**NCU03797 – ubiquitinyl hydrolase 1, Neurospora crassa**

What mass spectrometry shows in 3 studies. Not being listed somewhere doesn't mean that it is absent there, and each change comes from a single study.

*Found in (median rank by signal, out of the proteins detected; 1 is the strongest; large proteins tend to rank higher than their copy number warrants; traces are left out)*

- conidia [no. 150 of 3600 (1 study)]
- mycelium [no. 230 of 3600 (1 study)]
- cultured cells [no. 690 of 3200 (2 studies, 530 to 860)]